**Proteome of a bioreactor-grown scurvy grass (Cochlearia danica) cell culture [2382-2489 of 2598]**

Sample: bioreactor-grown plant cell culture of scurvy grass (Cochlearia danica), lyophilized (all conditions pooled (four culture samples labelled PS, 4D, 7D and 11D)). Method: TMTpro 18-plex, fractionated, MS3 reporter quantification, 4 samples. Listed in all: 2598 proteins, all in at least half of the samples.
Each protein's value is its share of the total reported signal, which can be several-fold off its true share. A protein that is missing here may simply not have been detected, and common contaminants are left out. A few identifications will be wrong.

{"Rank": 2382, "Symbol": "KAT1", "Accession": "Q8LF48", "Protein": "3-ketoacyl-CoA thiolase 1, peroxisomal", "Organism": "Arabidopsis thaliana", "Share (ppm)": 27}
{"Rank": 2383, "Symbol": "CHLD", "Accession": "Q9SJE1", "Protein": "Magnesium-chelatase subunit ChlD, chloroplastic", "Organism": "Arabidopsis thaliana", "Share (ppm)": 27}
{"Rank": 2384, "Symbol": "RPL9D", "Accession": "Q9SZX9", "Protein": "Large ribosomal subunit protein uL6x", "Organism": "Arabidopsis thaliana", "Share (ppm)": 27}
{"Rank": 2385, "Symbol": "CYTB5-E", "Accession": "Q42342", "Protein": "Cytochrome b5 isoform E", "Organism": "Arabidopsis thaliana", "Share (ppm)": 27}
{"Rank": 2386, "Symbol": "PGIP2", "Accession": "Q9M5J8", "Protein": "Polygalacturonase inhibitor 2", "Organism": "Arabidopsis thaliana", "Share (ppm)": 27}
{"Rank": 2387, "Symbol": "ERF1-3", "Accession": "D2K760", "Protein": "Eukaryotic peptide chain release factor subunit 1-3", "Organism": "Brassica oleracea", "Share (ppm)": 27}
{"Rank": 2388, "Symbol": "RLK902", "Accession": "Q9LVI6", "Protein": "Probable inactive receptor kinase RLK902", "Organism": "Arabidopsis thaliana", "Share (ppm)": 27}
{"Rank": 2389, "Symbol": "RPL30C", "Accession": "Q9LSA3", "Protein": "Large ribosomal subunit protein eL30x", "Organism": "Arabidopsis thaliana", "Share (ppm)": 26}
{"Rank": 2390, "Symbol": "RPL6", "Accession": "O23049", "Protein": "Large ribosomal subunit protein uL6c", "Organism": "Arabidopsis thaliana", "Share (ppm)": 26}
{"Rank": 2391, "Symbol": "ERF1-1", "Accession": "Q39097", "Protein": "Eukaryotic peptide chain release factor subunit 1-1", "Organism": "Arabidopsis thaliana", "Share (ppm)": 26}
{"Rank": 2392, "Symbol": "ATR1", "Accession": "Q9SB48", "Protein": "NADPH--cytochrome P450 reductase 1", "Organism": "Arabidopsis thaliana", "Share (ppm)": 26}
{"Rank": 2393, "Symbol": "RPL40A", "Accession": "B9DHA6", "Protein": "Ubiquitin-ribosomal protein eL40z fusion protein", "Organism": "Arabidopsis thaliana", "Share (ppm)": 26}
{"Rank": 2394, "Symbol": "AMY3", "Accession": "Q94A41", "Protein": "Alpha-amylase 3, chloroplastic", "Organism": "Arabidopsis thaliana", "Share (ppm)": 26}
{"Rank": 2395, "Symbol": "SYP42", "Accession": "Q9SWH4", "Protein": "Syntaxin-42", "Organism": "Arabidopsis thaliana", "Share (ppm)": 26}
{"Rank": 2396, "Symbol": "At2g34460", "Accession": "Q8H124", "Protein": "Uncharacterized protein At2g34460, chloroplastic", "Organism": "Arabidopsis thaliana", "Share (ppm)": 26}
{"Rank": 2397, "Symbol": "CSLD3", "Accession": "Q9M9M4", "Protein": "Cellulose synthase-like protein D3", "Organism": "Arabidopsis thaliana", "Share (ppm)": 25}
{"Rank": 2398, "Symbol": "GGCT2;2", "Accession": "Q84MC1", "Protein": "Gamma-glutamylcyclotransferase 2-2", "Organism": "Arabidopsis thaliana", "Share (ppm)": 25}
{"Rank": 2399, "Symbol": "NRP1", "Accession": "Q9ZQ80", "Protein": "Nodulin-related protein 1", "Organism": "Arabidopsis thaliana", "Share (ppm)": 25}
{"Rank": 2400, "Symbol": "At5g13600", "Accession": "Q9FNB3", "Protein": "Putative BTB/POZ domain-containing protein At5g13600", "Organism": "Arabidopsis thaliana", "Share (ppm)": 25}
{"Rank": 2401, "Symbol": "PME17", "Accession": "O22149", "Protein": "Probable pectinesterase/pectinesterase inhibitor 17", "Organism": "Arabidopsis thaliana", "Share (ppm)": 25}
{"Rank": 2402, "Symbol": "DRP1D", "Accession": "Q8S3C9", "Protein": "Phragmoplastin DRP1D", "Organism": "Arabidopsis thaliana", "Share (ppm)": 25}
{"Rank": 2403, "Symbol": "BSK5", "Accession": "Q9FIL1", "Protein": "Serine/threonine-protein kinase BSK5", "Organism": "Arabidopsis thaliana", "Share (ppm)": 25}
{"Rank": 2404, "Symbol": "OTU11", "Accession": "Q0V869", "Protein": "OVARIAN TUMOR DOMAIN-containing deubiquitinating enzyme 11", "Organism": "Arabidopsis thaliana", "Share (ppm)": 25}
{"Rank": 2405, "Symbol": "GFAT1", "Accession": "Q9LIP9", "Protein": "Glutamine--fructose-6-phosphate aminotransferase [isomerizing] 1", "Organism": "Arabidopsis thaliana", "Share (ppm)": 25}
{"Rank": 2406, "Symbol": "At2g41900", "Accession": "P93755", "Protein": "Zinc finger CCCH domain-containing protein 30", "Organism": "Arabidopsis thaliana", "Share (ppm)": 24}
{"Rank": 2407, "Symbol": "PSBP1", "Accession": "Q42029", "Protein": "Oxygen-evolving enhancer protein 2-1, chloroplastic", "Organism": "Arabidopsis thaliana", "Share (ppm)": 24}
{"Rank": 2408, "Symbol": "CSLE1", "Accession": "Q8VZK9", "Protein": "Cellulose synthase-like protein E1", "Organism": "Arabidopsis thaliana", "Share (ppm)": 24}
{"Rank": 2409, "Symbol": "NRPC1", "Accession": "F4JXF9", "Protein": "DNA-directed RNA polymerase III subunit 1", "Organism": "Arabidopsis thaliana", "Share (ppm)": 24}
{"Rank": 2410, "Symbol": "RABA1F", "Accession": "Q9FJH0", "Protein": "Ras-related protein RABA1f", "Organism": "Arabidopsis thaliana", "Share (ppm)": 24}
{"Rank": 2411, "Symbol": "BOB1", "Accession": "Q9LV09", "Protein": "Protein BOBBER 1", "Organism": "Arabidopsis thaliana", "Share (ppm)": 24}
{"Rank": 2412, "Symbol": "ATS3A", "Accession": "Q681K2", "Protein": "Embryo-specific protein ATS3A", "Organism": "Arabidopsis thaliana", "Share (ppm)": 24}
{"Rank": 2413, "Symbol": "SVR3", "Accession": "F4K410", "Protein": "Putative elongation factor TypA-like SVR3, chloroplastic", "Organism": "Arabidopsis thaliana", "Share (ppm)": 24}
{"Rank": 2414, "Symbol": "RPT2A", "Accession": "Q9SZD4", "Protein": "26S proteasome regulatory subunit 4 homolog A", "Organism": "Arabidopsis thaliana", "Share (ppm)": 24}
{"Rank": 2415, "Symbol": "VHA-B2", "Accession": "Q9SZN1", "Protein": "V-type proton ATPase subunit B2", "Organism": "Arabidopsis thaliana", "Share (ppm)": 24}
{"Rank": 2416, "Symbol": "GYRBC", "Accession": "Q9SS38", "Protein": "DNA gyrase subunit B, chloroplastic", "Organism": "Arabidopsis thaliana", "Share (ppm)": 24}
{"Rank": 2417, "Symbol": "MPT2", "Accession": "Q9M2Z8", "Protein": "Mitochondrial phosphate carrier protein 2, mitochondrial", "Organism": "Arabidopsis thaliana", "Share (ppm)": 24}
{"Rank": 2418, "Symbol": "DGS1", "Accession": "Q8GUK1", "Protein": "Protein DGS1, mitochondrial", "Organism": "Arabidopsis thaliana", "Share (ppm)": 24}
{"Rank": 2419, "Symbol": "GRIK2", "Accession": "Q5HZ38", "Protein": "Serine/threonine-protein kinase GRIK2", "Organism": "Arabidopsis thaliana", "Share (ppm)": 23}
{"Rank": 2420, "Symbol": "MAEA", "Accession": "Q9M2V9", "Protein": "Protein MAEA homolog", "Organism": "Arabidopsis thaliana", "Share (ppm)": 23}
{"Rank": 2421, "Symbol": "At2g45300", "Accession": "P05466", "Protein": "3-phosphoshikimate 1-carboxyvinyltransferase, chloroplastic", "Organism": "Arabidopsis thaliana", "Share (ppm)": 23}
{"Rank": 2422, "Symbol": "ETFB", "Accession": "Q9LSW8", "Protein": "Electron transfer flavoprotein subunit beta, mitochondrial", "Organism": "Arabidopsis thaliana", "Share (ppm)": 23}
{"Rank": 2423, "Symbol": "UXS5", "Accession": "Q9SN95", "Protein": "UDP-glucuronic acid decarboxylase 5", "Organism": "Arabidopsis thaliana", "Share (ppm)": 23}
{"Rank": 2424, "Symbol": "SK1", "Accession": "Q9SJ05", "Protein": "Shikimate kinase 1, chloroplastic", "Organism": "Arabidopsis thaliana", "Share (ppm)": 23}
{"Rank": 2425, "Symbol": "rps7-A", "Accession": "A4QJG0", "Protein": "Small ribosomal subunit protein uS7cz/uS7cy", "Organism": "Aethionema cordifolium", "Share (ppm)": 23}
{"Rank": 2426, "Symbol": "OASA2", "Accession": "Q9LJA0", "Protein": "Putative inactive cysteine synthase 2", "Organism": "Arabidopsis thaliana", "Share (ppm)": 23}
{"Rank": 2427, "Symbol": "MPK15", "Accession": "Q9C9U4", "Protein": "Mitogen-activated protein kinase 15", "Organism": "Arabidopsis thaliana", "Share (ppm)": 22}
{"Rank": 2428, "Symbol": "RANGAP1", "Accession": "Q9LE82", "Protein": "RAN GTPase-activating protein 1", "Organism": "Arabidopsis thaliana", "Share (ppm)": 22}
{"Rank": 2429, "Symbol": "BXL2", "Accession": "Q94KD8", "Protein": "Probable beta-D-xylosidase 2", "Organism": "Arabidopsis thaliana", "Share (ppm)": 22}
{"Rank": 2430, "Symbol": "COG1", "Accession": "Q9FFF3", "Protein": "Conserved oligomeric Golgi complex subunit 1", "Organism": "Arabidopsis thaliana", "Share (ppm)": 22}
{"Rank": 2431, "Symbol": "RBM25", "Accession": "Q8VY15", "Protein": "RNA-binding motif protein 25", "Organism": "Arabidopsis thaliana", "Share (ppm)": 22}
{"Rank": 2432, "Symbol": "FER2", "Accession": "Q9SRL5", "Protein": "Ferritin-2, chloroplastic", "Organism": "Arabidopsis thaliana", "Share (ppm)": 22}
{"Rank": 2433, "Symbol": "VAMP723", "Accession": "Q8VY69", "Protein": "Vesicle-associated membrane protein 723", "Organism": "Arabidopsis thaliana", "Share (ppm)": 22}
{"Rank": 2434, "Symbol": "OSCA3.1", "Accession": "Q9C8G5", "Protein": "Hyperosmolality-gated Ca2+ permeable channel 3.1", "Organism": "Arabidopsis thaliana", "Share (ppm)": 22}
{"Rank": 2435, "Symbol": "IMDH2", "Accession": "P93832", "Protein": "3-isopropylmalate dehydrogenase 2, chloroplastic", "Organism": "Arabidopsis thaliana", "Share (ppm)": 21}
{"Rank": 2436, "Symbol": "CUT1", "Accession": "Q9XF43", "Protein": "3-ketoacyl-CoA synthase 6", "Organism": "Arabidopsis thaliana", "Share (ppm)": 21}
{"Rank": 2437, "Symbol": "EGC2", "Accession": "Q9ZV52", "Protein": "EG45-like domain containing protein 2", "Organism": "Arabidopsis thaliana", "Share (ppm)": 21}
{"Rank": 2438, "Symbol": "EDD1", "Accession": "Q8L785", "Protein": "Glycine--tRNA ligase, chloroplastic/mitochondrial 2", "Organism": "Arabidopsis thaliana", "Share (ppm)": 21}
{"Rank": 2439, "Symbol": "DJ1B", "Accession": "Q9MAH3", "Protein": "Protein DJ-1 homolog B", "Organism": "Arabidopsis thaliana", "Share (ppm)": 21}
{"Rank": 2440, "Symbol": "SPDSYN2", "Accession": "O48661", "Protein": "Spermidine synthase 2", "Organism": "Arabidopsis thaliana", "Share (ppm)": 21}
{"Rank": 2441, "Symbol": "MAP2A", "Accession": "Q9FV49", "Protein": "Methionine aminopeptidase 2A", "Organism": "Arabidopsis thaliana", "Share (ppm)": 20}
{"Rank": 2442, "Symbol": "TIF4A-3", "Accession": "Q9CAI7", "Protein": "Eukaryotic initiation factor 4A-3", "Organism": "Arabidopsis thaliana", "Share (ppm)": 20}
{"Rank": 2443, "Symbol": "At5g35200", "Accession": "Q9LHS0", "Protein": "Putative clathrin assembly protein At5g35200", "Organism": "Arabidopsis thaliana", "Share (ppm)": 20}
{"Rank": 2444, "Symbol": "GPAT8", "Accession": "Q5XF03", "Protein": "Probable glycerol-3-phosphate acyltransferase 8", "Organism": "Arabidopsis thaliana", "Share (ppm)": 20}
{"Rank": 2445, "Symbol": "PCS2", "Accession": "Q9ZWB7", "Protein": "Glutathione gamma-glutamylcysteinyltransferase 2", "Organism": "Arabidopsis thaliana", "Share (ppm)": 20}
{"Rank": 2446, "Symbol": "GAMMACA1", "Accession": "Q9FWR5", "Protein": "Gamma carbonic anhydrase 1, mitochondrial", "Organism": "Arabidopsis thaliana", "Share (ppm)": 20}
{"Rank": 2447, "Symbol": "MAP70.4", "Accession": "Q9LQU7", "Protein": "Microtubule-associated protein 70-4", "Organism": "Arabidopsis thaliana", "Share (ppm)": 20}
{"Rank": 2448, "Symbol": "MRSA2", "Accession": "Q9LY15", "Protein": "Peptide methionine sulfoxide reductase A2", "Organism": "Arabidopsis thaliana", "Share (ppm)": 20}
{"Rank": 2449, "Symbol": "GAD4", "Accession": "Q9ZPS3", "Protein": "Glutamate decarboxylase 4", "Organism": "Arabidopsis thaliana", "Share (ppm)": 20}
{"Rank": 2450, "Symbol": "MSH2", "Accession": "O24617", "Protein": "DNA mismatch repair protein MSH2", "Organism": "Arabidopsis thaliana", "Share (ppm)": 20}
{"Rank": 2451, "Symbol": "MDH3", "Accession": "Q9FJU0", "Protein": "Malate dehydrogenase 3, cytoplasmic", "Organism": "Arabidopsis thaliana", "Share (ppm)": 20}
{"Rank": 2452, "Symbol": "CPFTSY", "Accession": "O80842", "Protein": "Cell division protein FtsY homolog, chloroplastic", "Organism": "Arabidopsis thaliana", "Share (ppm)": 19}
{"Rank": 2453, "Symbol": "TPS9", "Accession": "Q9LRA7", "Protein": "Probable alpha,alpha-trehalose-phosphate synthase [UDP-forming] 9", "Organism": "Arabidopsis thaliana", "Share (ppm)": 19}
{"Rank": 2454, "Symbol": "CERK1", "Accession": "A8R7E6", "Protein": "Chitin elicitor receptor kinase 1", "Organism": "Arabidopsis thaliana", "Share (ppm)": 19}
{"Rank": 2455, "Symbol": "EULS3", "Accession": "Q945P1", "Protein": "Ricin B-like lectin EULS3", "Organism": "Arabidopsis thaliana", "Share (ppm)": 19}
{"Rank": 2456, "Symbol": "MSRA3", "Accession": "Q9LY14", "Protein": "Peptide methionine sulfoxide reductase A3", "Organism": "Arabidopsis thaliana", "Share (ppm)": 19}
{"Rank": 2457, "Symbol": "SECA1", "Accession": "Q9SYI0", "Protein": "Protein translocase subunit SECA1, chloroplastic", "Organism": "Arabidopsis thaliana", "Share (ppm)": 19}
{"Rank": 2458, "Symbol": "CALS10", "Accession": "Q9SJM0", "Protein": "Callose synthase 10", "Organism": "Arabidopsis thaliana", "Share (ppm)": 19}
{"Rank": 2459, "Symbol": "UXS6", "Accession": "Q9ZV36", "Protein": "UDP-glucuronic acid decarboxylase 6", "Organism": "Arabidopsis thaliana", "Share (ppm)": 19}
{"Rank": 2460, "Symbol": "PEX6", "Accession": "Q8RY16", "Protein": "Peroxisomal ATPase PEX6", "Organism": "Arabidopsis thaliana", "Share (ppm)": 18}
{"Rank": 2461, "Symbol": "4CLL9", "Accession": "Q84P23", "Protein": "4-coumarate--CoA ligase-like 9", "Organism": "Arabidopsis thaliana", "Share (ppm)": 18}
{"Rank": 2462, "Symbol": "SNL2", "Accession": "Q9LFQ3", "Protein": "Paired amphipathic helix protein Sin3-like 2", "Organism": "Arabidopsis thaliana", "Share (ppm)": 18}
{"Rank": 2463, "Symbol": "CM2", "Accession": "Q9S7H4", "Protein": "Chorismate mutase 2", "Organism": "Arabidopsis thaliana", "Share (ppm)": 18}
{"Rank": 2464, "Symbol": "DPE1", "Accession": "Q9LV91", "Protein": "4-alpha-glucanotransferase DPE1, chloroplastic/amyloplastic", "Organism": "Arabidopsis thaliana", "Share (ppm)": 18}
{"Rank": 2465, "Symbol": "CPK34", "Accession": "Q3E9C0", "Protein": "Calcium-dependent protein kinase 34", "Organism": "Arabidopsis thaliana", "Share (ppm)": 18}
{"Rank": 2466, "Symbol": "CPN60B2", "Accession": "Q9LJE4", "Protein": "Chaperonin 60 subunit beta 2, chloroplastic", "Organism": "Arabidopsis thaliana", "Share (ppm)": 18}
{"Rank": 2467, "Symbol": "AL2", "Accession": "Q9SRM4", "Protein": "PHD finger protein ALFIN-LIKE 2", "Organism": "Arabidopsis thaliana", "Share (ppm)": 18}
{"Rank": 2468, "Symbol": "APA2", "Accession": "Q8VYL3", "Protein": "Aspartic proteinase A2", "Organism": "Arabidopsis thaliana", "Share (ppm)": 18}
{"Rank": 2469, "Symbol": "GRXS16", "Accession": "Q8H7F6", "Protein": "Bifunctional monothiol glutaredoxin-S16, chloroplastic", "Organism": "Arabidopsis thaliana", "Share (ppm)": 18}
{"Rank": 2470, "Symbol": "LECRK110", "Accession": "Q3E884", "Protein": "Putative L-type lectin-domain containing receptor kinase I.10", "Organism": "Arabidopsis thaliana", "Share (ppm)": 18}
{"Rank": 2471, "Symbol": "RUK", "Accession": "F4JY37", "Protein": "Serine/threonine-protein kinase RUNKEL", "Organism": "Arabidopsis thaliana", "Share (ppm)": 18}
{"Rank": 2472, "Symbol": "ARAC4", "Accession": "Q38919", "Protein": "Rac-like GTP-binding protein ARAC4", "Organism": "Arabidopsis thaliana", "Share (ppm)": 17}
{"Rank": 2473, "Symbol": "P29108", "Accession": "P29108", "Protein": "Stearoyl-[acyl-carrier-protein] 9-desaturase, chloroplastic", "Organism": "Brassica napus", "Share (ppm)": 17}
{"Rank": 2474, "Symbol": "WLIN2A", "Accession": "O04193", "Protein": "LIM domain-containing protein WLIM2a", "Organism": "Arabidopsis thaliana", "Share (ppm)": 17}
{"Rank": 2475, "Symbol": "PEX11C", "Accession": "Q9LQ73", "Protein": "Peroxisomal membrane protein 11C", "Organism": "Arabidopsis thaliana", "Share (ppm)": 17}
{"Rank": 2476, "Symbol": "OVA2", "Accession": "Q8RXK8", "Protein": "Isoleucine--tRNA ligase, chloroplastic/mitochondrial", "Organism": "Arabidopsis thaliana", "Share (ppm)": 17}
{"Rank": 2477, "Symbol": "SYNC1", "Accession": "Q9SW96", "Protein": "Asparagine--tRNA ligase, cytoplasmic 1", "Organism": "Arabidopsis thaliana", "Share (ppm)": 17}
{"Rank": 2478, "Symbol": "CLPA", "Accession": "P46523", "Protein": "ATP-dependent Clp protease ATP-binding subunit ClpA homolog, chloroplastic", "Organism": "Brassica napus", "Share (ppm)": 17}
{"Rank": 2479, "Symbol": "GLCNAC1PUT1", "Accession": "Q940S3", "Protein": "UDP-N-acetylglucosamine diphosphorylase 1", "Organism": "Arabidopsis thaliana", "Share (ppm)": 17}
{"Rank": 2480, "Symbol": "SMP1", "Accession": "Q9SHY8", "Protein": "Pre-mRNA-splicing factor SLU7-A", "Organism": "Arabidopsis thaliana", "Share (ppm)": 17}
{"Rank": 2481, "Symbol": "PRF5", "Accession": "Q38905", "Protein": "Profilin-5", "Organism": "Arabidopsis thaliana", "Share (ppm)": 17}
{"Rank": 2482, "Symbol": "WDL4", "Accession": "Q9SJ62", "Protein": "Protein WVD2-like 4", "Organism": "Arabidopsis thaliana", "Share (ppm)": 17}
{"Rank": 2483, "Symbol": "SCPL42", "Accession": "Q9FH05", "Protein": "Serine carboxypeptidase-like 42", "Organism": "Arabidopsis thaliana", "Share (ppm)": 17}
{"Rank": 2484, "Symbol": "ELP1", "Accession": "Q9FNA4", "Protein": "Elongator complex protein 1", "Organism": "Arabidopsis thaliana", "Share (ppm)": 17}
{"Rank": 2485, "Symbol": "MTHFR2", "Accession": "O80585", "Protein": "Methylenetetrahydrofolate reductase (NADH) 2", "Organism": "Arabidopsis thaliana", "Share (ppm)": 16}
{"Rank": 2486, "Symbol": "EMB3003", "Accession": "Q9C8P0", "Protein": "Dihydrolipoyllysine-residue acetyltransferase component 5 of pyruvate dehydrogenase complex, chloroplastic", "Organism": "Arabidopsis thaliana", "Share (ppm)": 16}
{"Rank": 2487, "Symbol": "MAP65-1", "Accession": "Q9FLP0", "Protein": "65-kDa microtubule-associated protein 1", "Organism": "Arabidopsis thaliana", "Share (ppm)": 16}
{"Rank": 2488, "Symbol": "CRK5", "Accession": "Q9SCS2", "Protein": "CDPK-related kinase 5", "Organism": "Arabidopsis thaliana", "Share (ppm)": 16}
{"Rank": 2489, "Symbol": "At1g60070", "Accession": "Q9ZUI6", "Protein": "AP-1 complex subunit gamma-2", "Organism": "Arabidopsis thaliana", "Share (ppm)": 16}